== Pseudomonas aeruginosa tRNA (guanine-N(7)-)-methyltransferase (trmB) ==

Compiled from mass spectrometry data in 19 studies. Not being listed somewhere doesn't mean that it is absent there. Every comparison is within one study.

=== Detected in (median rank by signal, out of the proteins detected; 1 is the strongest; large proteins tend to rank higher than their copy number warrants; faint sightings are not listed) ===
cultured cells (Pseudomonas aeruginosa with Pseudomonas phage WCHPA-P1) [#800 of 3400 (1 study)]
intracellular in epithelial cells (Pseudomonas aeruginosa with Homo sapiens) [#1200 of 4200 (1 study)]
cultured cells [#1100 of 2800 (14 studies, middle half 700 to 1400)]
cultured cells (Pseudomonas aeruginosa with Pseudomonas phage phiKZ) [#1300 of 3000 (2 studies, 1100 to 1400)]

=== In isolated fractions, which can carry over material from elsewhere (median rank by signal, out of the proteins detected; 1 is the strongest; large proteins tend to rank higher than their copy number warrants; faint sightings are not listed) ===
cultured cells, extracellular vesicles [#340 of 1800 (1 study)]
cultured cells, soluble fraction [#520 of 2200 (1 study)]

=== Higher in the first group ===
nutrient-replete growth vs 48 h nitrogen starvation, in Pseudomonas aeruginosa UCBPP-PA14 cells in MOPS minimal medium: 4.1x (n=4)
3 h vs 1 h of growth, in Pseudomonas aeruginosa PA14 liquid cultures: 1.6x (n=4)